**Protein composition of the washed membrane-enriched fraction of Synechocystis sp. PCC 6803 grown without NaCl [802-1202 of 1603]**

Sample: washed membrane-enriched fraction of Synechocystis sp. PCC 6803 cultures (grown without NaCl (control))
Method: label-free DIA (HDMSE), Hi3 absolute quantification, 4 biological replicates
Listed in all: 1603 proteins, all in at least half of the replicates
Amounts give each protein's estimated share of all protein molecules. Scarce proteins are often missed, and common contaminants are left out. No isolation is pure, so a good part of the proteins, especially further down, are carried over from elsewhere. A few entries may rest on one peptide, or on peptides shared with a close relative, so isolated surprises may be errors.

prfC, Peptide chain release factor 3; 0.021%
slr1251, Peptidyl-prolyl cis-trans isomerase slr1251; 0.021%
hisS, Histidine--tRNA ligase; 0.021%
sll0320, Ribonuclease D; 0.021%
mrgA, Protein MrgA; 0.021%
slr1263, Slr1263 protein; 0.021%
slr2141, Methylenetetrahydrofolate reductase (EC 1.5.1.20); 0.021%
sll0033, Sll0033 protein; 0.021%
sll1305, Sll1305 protein; 0.021%
sll1466, Sll1466 protein; 0.021%
slr0362, Slr0362 protein; 0.021%
sll0672, Cation-transporting ATPase E1-E2 ATPase; 0.02%
slr2089, Squalene-hopene-cyclase; 0.02%
slr0654, Slr0654 protein; 0.02%
cpcS1, Chromophore lyase CpcS/CpeS 1; 0.02%
slr0816, Slr0816 protein; 0.02%
sll0572, Sll0572 protein; 0.02%
phaC, Poly(3-hydroxyalkanoate) polymerase subunit PhaC; 0.02%
slr0918, Methionine aminopeptidase A; 0.02%
adk2, Adenylate kinase 2; 0.02%
slr1024, Slr1024 protein; 0.02%
prmA, Ribosomal protein L11 methyltransferase; 0.02%
purB, Adenylosuccinate lyase; 0.02%
slr1467, Precorrin isomerase; 0.02%
slr0959, Slr0959 protein; 0.02%
sll0422, Isoaspartyl peptidase/L-asparaginase; 0.02%
slr1259, Slr1259 protein; 0.02%
sll0489, ABC transporter; 0.02%
gltX, Glutamate--tRNA ligase; 0.02%
sll1329, Monophosphatase; 0.02%
sll1481, Sll1481 protein; 0.02%
slr0280, Slr0280 protein; 0.02%
ssl0352, Ssl0352 protein; 0.02%
sll0912, ABC transporter; 0.02%
pgi, Glucose-6-phosphate isomerase; 0.02%
slr1588, Regulatory components of sensory transduction system; 0.02%
slr1659, Slr1659 protein; 0.019%
sll1927, ABC transporter; 0.019%
sll1534, Sll1534 protein; 0.019%
kaiA, Circadian clock oscillator protein KaiA; 0.019%
sll1023, Succinate--CoA ligase; 0.019%
lpxA, Acyl-[acyl-carrier-protein]--UDP-N-acetylglucosamine O-acyltransferase; 0.019%
pyrD, Dihydroorotate dehydrogenase (quinone); 0.019%
thiE, Thiamine-phosphate synthase; 0.019%
slr5051, Phosphomannomutase; 0.019%
cph2, Phytochrome-like protein cph2; 0.019%
deoC, Deoxyribose-phosphate aldolase; 0.019%
ydiU, Protein nucleotidyltransferase YdiU; 0.019%
sll1118, UPF0145 protein sll118; 0.019%
slr2018, Slr2018 protein; 0.019%
slr1124, Phosphoglycerate mutase; 0.019%
sll0283, Sll0283 protein; 0.019%
sll1252, Sll1252 protein; 0.019%
sll0044, Sll0044 protein; 0.019%
slr0207, Slr0207 protein; 0.019%
sll1186, Sll1186 protein; 0.019%
slr1972, Uncharacterized PIN and TRAM-domain containing protein slr1972; 0.019%
suhB, Inositol-1-monophosphatase; 0.019%
sll1895, Uncharacterized protein sll1895; 0.019%
rbfA, Ribosome-binding factor A; 0.019%
slr1861, Slr1861 protein; 0.019%
pyk1, Pyruvate kinase 1; 0.019%
proC, Pyrroline-5-carboxylate reductase; 0.019%
slr1102, Slr1102 protein; 0.018%
ssl2781, Ssl2781 protein; 0.018%
ccmP, Carboxysome shell protein CcmP; 0.018%
sll1221, Hydrogenase subunit; 0.018%
sll0606, Sll0606 protein; 0.018%
sll0410, Putative esterase sll0410; 0.018%
slr0110, Slr0110 protein; 0.018%
sll1242, Uncharacterized methyltransferase sll1242; 0.018%
slr0938, Slr0938 protein; 0.018%
sll0413, Sll0413 protein; 0.018%
anmK, Anhydro-N-acetylmuramic acid kinase; 0.018%
rnhA, Ribonuclease HI; 0.018%
slr0765, Slr0765 protein; 0.018%
slr0201, Heterodisulfide reductase subunit B; 0.018%
sll0325, Sll0325 protein; 0.018%
slr1668, Slr1668 protein; 0.018%
slr1562, Probable glutaredoxin slr1562; 0.018%
sll7044, Sll7044 protein; 0.018%
ddpX, D-alanyl-D-alanine dipeptidase; 0.018%
sll1291, PatA subfamily; 0.018%
slr2041, Cell division response regulator DivK; 0.018%
nadE, Glutamine-dependent NAD(+) synthetase; 0.018%
ccsA, Cytochrome c biogenesis protein CcsA; 0.018%
slr1043, Slr1043 protein; 0.018%
slr1271, UDP-N-acetyl-D-mannosaminuronic acid transferase; 0.018%
ssl0788, Ssl0788 protein; 0.018%
sll1664, Sll1664 protein; 0.017%
ssr1528, Ssr1528 protein; 0.017%
panC/cmk, Bifunctional pantoate ligase/cytidylate kinase; 0.017%
sll0709, LlaI.2 protein; 0.017%
prfA, Peptide chain release factor 1; 0.017%
slr1821, Putative zinc metalloprotease slr1821; 0.017%
sll1367, Sll1367 protein; 0.017%
slr1224, Cytoplasmic membrane protein for maltose uptake; 0.017%
slr2131, Cation or drug efflux system protein; 0.017%
sll1371, Catabolite gene activator protein; 0.017%
hisG, ATP phosphoribosyltransferase; 0.017%
slr0723, Slr0723 protein; 0.017%
slr7024, Slr7024 protein; 0.017%
fmt, Methionyl-tRNA formyltransferase; 0.017%
slr0544, ABC transporter; 0.017%
slr1661, Slr1661 protein; 0.017%
sll1396, Sll1396 protein; 0.017%
sll5066, Sll5066 protein; 0.017%
sll0040, Sll0040 protein; 0.017%
drgA, Protein DrgA; 0.017%
ribBA, Riboflavin biosynthesis protein RibBA; 0.017%
sll1127, 1,4-dihydroxy-2-naphthoyl-CoA synthase (DHNA-CoA synthase) (EC 4.1.3.36); 0.017%
sll1967, Uncharacterized RNA methyltransferase sll1967; 0.017%
ilvE, Probable branched-chain-amino-acid aminotransferase; 0.017%
slr1076, Slr1076 protein; 0.017%
slr1612, Slr1612 protein; 0.017%
hisC, Histidinol-phosphate aminotransferase; 0.017%
slr1406, Slr1406 protein; 0.017%
sll1770, Uncharacterized protein sll1770; 0.017%
slr0065, Slr0065 protein; 0.017%
sll1673, Regulatory components of sensory transduction system; 0.017%
era, GTPase Era; 0.017%
sll0036, Uncharacterized protein sll0036; 0.017%
minC, Probable septum site-determining protein MinC; 0.017%
sll0862, Sll0862 protein; 0.017%
rpsO, Small ribosomal subunit protein uS15; 0.017%
sll1473, Sll1473 protein; 0.016%
sll0513, Sll0513 protein; 0.016%
sll7089, CRISPR-associated RAMP Cmr3; 0.016%
sll1017, Putative ammonium transporter sll1017; 0.016%
phaE, Poly(3-hydroxyalkanoate) polymerase subunit PhaE; 0.016%
speA1, Biosynthetic arginine decarboxylase 1; 0.016%
ycf3, Photosystem I assembly protein Ycf3; 0.016%
slr1140, 3-amino-5-hydroxybenzoic acid synthase; 0.016%
sll0649, OmpR subfamily; 0.016%
sll1628, Sll1628 protein; 0.016%
slr0058, Slr0058 protein; 0.016%
pyrF, Orotidine 5'-phosphate decarboxylase; 0.016%
sll0443, Sll0443 protein; 0.016%
slr1064, Mannosyltransferase B; 0.016%
txlA, Thiol:disulfide interchange protein TxlA homolog; 0.016%
glpK, Glycerol kinase; 0.016%
sll0995, Sll0995 protein; 0.016%
phaA, Acetyl-CoA acetyltransferase; 0.016%
chlB, Light-independent protochlorophyllide reductase subunit B; 0.016%
slr7060, Slr7060 protein; 0.016%
sll0149, Sll0149 protein; 0.016%
slr1739, Photosystem II reaction center Psb28 protein; 0.016%
slr1816, Slr1816 protein; 0.016%
slr0251, ABC transporter; 0.016%
slr1233, Succinate dehydrogenase flavoprotein subunit; 0.016%
slr0435, Biotin carboxyl carrier protein of acetyl-CoA carboxylase; 0.016%
slr5087, Slr5087 protein; 0.016%
def, Peptide deformylase; 0.016%
ssl5113, Uncharacterized protein; 0.016%
thyX, Flavin-dependent thymidylate synthase; 0.016%
sll1734, Sll1734 protein; 0.016%
dtd3, D-aminoacyl-tRNA deacylase; 0.016%
gmk, Guanylate kinase; 0.016%
sll1358, Sll1358 protein; 0.016%
queC, 7-cyano-7-deazaguanine synthase; 0.016%
sll1434, Penicillin-binding protein 1B; 0.016%
slr1507, Slr1507 protein; 0.016%
slr1837, OmpR subfamily; 0.016%
sll0640, Uncharacterized transporter sll0640; 0.016%
aroE, Shikimate dehydrogenase (NADP(+)); 0.016%
sll1188, Sll1188 protein; 0.015%
sll0659, Sll0659 protein; 0.015%
slr1751, Carboxyl-terminal protease; 0.015%
sll7062, Cas_APE2256 domain-containing protein; 0.015%
uvrB, UvrABC system protein B; 0.015%
slr0440, Slr0440 protein; 0.015%
slr2060, Slr2060 protein; 0.015%
sll1739, Sll1739 protein; 0.015%
sll1555, Hybrid sensory kinase; 0.015%
slr2143, Isopenicillin N epimerase; 0.015%
purD, Phosphoribosylamine--glycine ligase; 0.015%
speA2, Biosynthetic arginine decarboxylase 2; 0.015%
rplR, Large ribosomal subunit protein uL18; 0.015%
sll6093, ParA family chromosome partitioning protein; 0.015%
bioD, ATP-dependent dethiobiotin synthetase BioD; 0.015%
sll0002, Penicillin-binding protein 1A; 0.015%
ureC, Urease subunit alpha; 0.015%
slr6110, Slr6110 protein; 0.015%
cbiX, Sirohydrochlorin cobaltochelatase; 0.015%
rimO, Ribosomal protein uS12 methylthiotransferase RimO; 0.015%
slr0145, Slr0145 protein; 0.015%
sll0691, Sll0691 protein; 0.015%
slr1205, Ferredoxin component; 0.015%
slr7012, Slr7012 protein; 0.015%
polA, DNA polymerase I; 0.015%
sll1217, Sll1217 protein; 0.015%
slr1928, Slr1928 protein; 0.015%
slr0556, Pyridoxal phosphate homeostasis protein; 0.015%
sll0376, Sll0376 protein; 0.015%
slr1195, Slr1195 protein; 0.015%
thiO/thiG, Bifunctional protein ThiO/ThiG; 0.014%
sll1662, Prephenate dehydratase (PDT) (EC 4.2.1.51); 0.014%
sll1045, Mutator MutT protein; 0.014%
vipp1, Membrane-associated protein Vipp1; 0.014%
slr2099, Hybrid sensory kinase; 0.014%
sll0286, Uncharacterized N-acetyltransferase ycf52-like; 0.014%
slr0941, Slr0941 protein; 0.014%
pacS, Probable copper-transporting ATPase PacS; 0.014%
sll1308, Sll1308 protein; 0.014%
slr1865, Slr1865 protein; 0.014%
slr1109, Erythroid ankyrin; 0.014%
slr0243, Slr0243 protein; 0.014%
slr1414, Sensory transduction histidine kinase; 0.014%
mfd, Transcription-repair-coupling factor; 0.014%
sll0396, OmpR subfamily; 0.014%
sll0575, ATP-binding protein; 0.014%
rpaA, DNA-binding dual master transcriptional regulator RpaA; 0.014%
sll0441, Sll0441 protein; 0.014%
slr0600, Slr0600 protein; 0.014%
slr1207, Slr1207 protein; 0.014%
slr6044, Slr6044 protein; 0.014%
sll0816, Uncharacterized oxidoreductase sll0816; 0.014%
slr1149, ABC transporter; 0.014%
pdxA, 4-hydroxythreonine-4-phosphate dehydrogenase; 0.014%
slr0848, Slr0848 protein; 0.014%
sll1457, RfbJ protein; 0.014%
rsmH, Ribosomal RNA small subunit methyltransferase H; 0.014%
slr7073, Slr7073 protein; 0.014%
slr0105, Slr0105 protein; 0.014%
rnz, Ribonuclease Z; 0.014%
preA, Prenyl transferase; 0.014%
slr0451, Antiviral protein; 0.014%
dspA, Drug sensory protein A; 0.014%
sll0006, Aspartate aminotransferase; 0.014%
sll0337, Regulation of the phosphate regulon; 0.013%
slr2053, Slr2053 protein; 0.013%
sll0216, Sll0216 protein; 0.013%
parC, DNA topoisomerase 4 subunit A; 0.013%
ssr1951, Ssr1951 protein; 0.013%
plsY, Glycerol-3-phosphate acyltransferase; 0.013%
slr1901, ABC transporter; 0.013%
sll0556, Sll0556 protein; 0.013%
hisH, Imidazole glycerol phosphate synthase subunit HisH; 0.013%
sll1370, GDP-mannose pyrophosphorylase; 0.013%
slr1742, Slr1742 protein; 0.013%
slr1931, Slr1931 protein; 0.013%
leuB, 3-isopropylmalate dehydrogenase; 0.013%
sll0314, Sll0314 protein; 0.013%
sll1135, Sll1135 protein; 0.013%
slr0982, ABC transporter; 0.013%
bioB, Biotin synthase; 0.013%
sll1495, Sll1495 protein; 0.013%
sll0915, Protease; 0.013%
ssl2296, Putative pterin-4-alpha-carbinolamine dehydratase; 0.013%
rre1, Response regulator Rre1; 0.013%
ligA, DNA ligase; 0.013%
frmA, S-(hydroxymethyl)glutathione dehydrogenase; 0.013%
slr1577, Segregation and condensation protein B; 0.013%
ispE, 4-diphosphocytidyl-2-C-methyl-D-erythritol kinase; 0.013%
sll1182, Cytochrome b6/f complex iron-sulfur subunit; 0.013%
ccmO, Carboxysome assembly protein CcmO; 0.013%
sll1872, Membrane bound protein LytR; 0.013%
slr0635, Slr0635 protein; 0.013%
sll0404, Glycolate oxidase subunit GlcD; 0.013%
slr0667, Slr0667 protein; 0.013%
slr1194, Slr1194 protein; 0.013%
slr0476, Slr0476 protein; 0.013%
tpiA, Triosephosphate isomerase; 0.013%
slr1919, Uncharacterized protein slr1919; 0.013%
sll0395, Sll0395 protein; 0.012%
sll0827, Sll0827 protein; 0.012%
slr1056, DNA replication and repair protein RecF; 0.012%
sll0615, GDT1-like protein sll0615; 0.012%
obg, GTPase Obg; 0.012%
slr0924, Slr0924 protein; 0.012%
slr0640, Sensory transduction histidine kinase; 0.012%
slr1448, Fructokinase; 0.012%
sll1624, Regulatory components of sensory transduction system; 0.012%
sll0509, Ap-4-A phosphorylase II; 0.012%
sll0207, Glucose-1-phosphate thymidylyltransferase; 0.012%
phaP, Phasin PhaP; 0.012%
crtB, 15-cis-phytoene synthase; 0.012%
slr1644, Slr1644 protein; 0.012%
slr1098, Slr1098 protein; 0.012%
slr0317, Slr0317 protein; 0.012%
slr0351, Slr0351 protein; 0.012%
sll0623, Sll0623 protein; 0.012%
slr1067, UDP-glucose 4-epimerase (EC 5.1.3.2); 0.012%
slr1880, Slr1880 protein; 0.012%
sll1251, Sll1251 protein; 0.012%
slr1208, Short-chain alcohol dehydrogenase family; 0.012%
sll1979, Sll1979 protein; 0.012%
murA, UDP-N-acetylglucosamine 1-carboxyvinyltransferase; 0.012%
slr2100, Regulatory components of sensory transduction system; 0.012%
slr1815, Slr1815 protein; 0.012%
ycf35, Ycf35; 0.012%
sll5048, Sll5048 protein; 0.012%
sll0100, Probable hydrolase sll0100; 0.012%
slr1615, Perosamine synthetase; 0.012%
mutS, DNA mismatch repair protein MutS; 0.012%
nrdR, Transcriptional repressor NrdR; 0.012%
slr0865, Slr0865 protein; 0.012%
sll0301, Sll0301 protein; 0.012%
desC, sn-1 stearoyl-lipid 9-desaturase; 0.012%
csd, Probable cysteine desulfurase; 0.011%
slr0502, CobW protein; 0.011%
slr1400, Hybrid sensory kinase; 0.011%
slr0242, Bacterioferritin comigratory protein; 0.011%
slr2000, Slr2000 protein; 0.011%
slr2047, PhoH-like protein; 0.011%
slr0935, Slr0935 protein; 0.011%
slr1411, Putative nickel insertion protein; 0.011%
slr0455, Slr0455 protein; 0.011%
nadB, L-aspartate oxidase; 0.011%
slr1395, Slr1395 protein; 0.011%
slr1394, Slr1394 protein; 0.011%
ndk, Nucleoside diphosphate kinase; 0.011%
slr0245, Uncharacterized protein slr0245; 0.011%
MgdE, Monoglucosyldiacylglycerol epimerase; 0.011%
sll1762, Sll1762 protein; 0.011%
bioU, (S)-8-amino-7-oxononanoate synthase BioU; 0.011%
cysK, Cysteine synthase; 0.011%
ssl1972, UPF0367 protein ssl1972; 0.011%
slr0361, Uncharacterized RNA pseudouridine synthase slr0361; 0.011%
slr1597, Slr1597 protein; 0.011%
ccmN, Carboxysome assembly protein CcmN; 0.011%
slr1234, Uncharacterized HIT-like protein slr1234; 0.011%
sll6036, ParA family chromosome partitioning protein; 0.011%
sll0752, Sll0752 protein; 0.011%
slr0806, Slr0806 protein; 0.011%
slr0439, Slr0439 protein; 0.011%
slr1600, Slr1600 protein; 0.011%
sll1280, Sll1280 protein; 0.011%
slr1353, Uncharacterized protein slr1353; 0.011%
purU, Formyltetrahydrofolate deformylase; 0.011%
sll1272, Sll1272 protein; 0.011%
sll1151, Sll1151 protein; 0.011%
slr0007, Slr0007 protein; 0.011%
sll1854, Exodeoxyribonuclease III; 0.011%
slr0184, Slr0184 protein; 0.011%
spoT, Probable guanosine-3',5'-bis(diphosphate) 3'-pyrophosphohydrolase; 0.011%
malQ, 4-alpha-glucanotransferase; 0.011%
slr1512, Slr1512 protein; 0.01%
slr1247, Phosphate-binding protein; 0.01%
sll0829, Uncharacterized methyltransferase sll0829; 0.01%
slr0541, Slr0541 protein; 0.01%
pma1, Cation-transporting ATPase pma1; 0.01%
sll1708, NarL subfamily; 0.01%
slr0889, Uncharacterized protein slr0889; 0.01%
slr1393, Sensory transduction histidine kinase; 0.01%
sll1885, Sll1885 protein; 0.01%
infC, Translation initiation factor IF-3; 0.01%
slr0162, General secretion pathway protein F; 0.01%
slr1397, Slr1397 protein; 0.01%
slr1143, Slr1143 protein; 0.01%
fur, Ferric uptake regulation protein; 0.01%
sll0639, Sll0639 protein; 0.01%
menG, 2-phytyl-1,4-naphtoquinone methyltransferase; 0.01%
slr1968, Slr1968 protein; 0.01%
slr1435, PmbA protein; 0.01%
slr1762, Slr1762 protein; 0.01%
tmk, Thymidylate kinase; 0.01%
sll0760, Transport permease protein; 0.01%
trmB, tRNA (guanine-N(7)-)-methyltransferase; 0.0099%
slr0666, Slr0666 protein; 0.0099%
prfB, Peptide chain release factor 2; 0.0098%
slr0804, D-alanyl-D-alanine carboxypeptidase; 0.0098%
mutM, Formamidopyrimidine-DNA glycosylase; 0.0097%
slr1971, Slr1971 protein; 0.0097%
sll1286, Sll1286 protein; 0.0097%
ureG, Urease accessory protein UreG; 0.0096%
slr1177, Slr1177 protein; 0.0096%
sll1089, Sll1089 protein; 0.0096%
sll0815, Sll0815 protein; 0.0096%
sll1330, OmpR subfamily; 0.0095%
slr2032, Ycf23 protein; 0.0095%
sll1699, Extracellular solute-binding protein; 0.0095%
sll1848, 1-acyl-sn-glycerol-3-phosphate acyltransferase (EC 2.3.1.51); 0.0095%
sll1258, Sll1258 protein; 0.0095%
rpsR, Small ribosomal subunit protein bS18; 0.0094%
glpD, Glycerol-3-phosphate dehydrogenase; 0.0094%
slr0880, Secreted protein MPB70; 0.0094%
sll1672, Hybrid sensory kinase; 0.0094%
coaE, Dephospho-CoA kinase; 0.0094%
slr1732, Slr1732 protein; 0.0093%
sll0873, Carboxyaminopropylagmatine decarboxylase; 0.0093%
slr1362, Slr1362 protein; 0.0093%
sll0175, Putative ORF1; 0.0093%
sll1009, Iron-regulated protein; 0.0093%
slr1895, Slr1895 protein; 0.0092%
slr2048, Slr2048 protein; 0.0092%
sll0982, Uncharacterized thylakoid-associated protein sll0982; 0.0092%
nnr, Bifunctional NAD(P)H-hydrate repair enzyme Nnr; 0.0092%
slr1855, Slr1855 protein; 0.0092%
sll0222, Alkaline phosphatase; 0.0092%
sll0981, Sll0981 protein; 0.0091%
spkF, Serine/threonine-protein kinase F; 0.0091%
sll1381, Sll1381 protein; 0.0091%
slr0818, Slr0818 protein; 0.0091%
nhaS5, Na(+)/H(+) antiporter NhaS5; 0.0091%
sll1783, Uncharacterized protein sll1783; 0.0091%
slr0658, Slr0658 protein; 0.009%
sll1689, RNA polymerase sigma factor; 0.009%
slr0168, Slr0168 protein; 0.0089%
msrA2, Peptide methionine sulfoxide reductase MsrA 2; 0.0089%
ssl3364, Ssl3364 protein; 0.0089%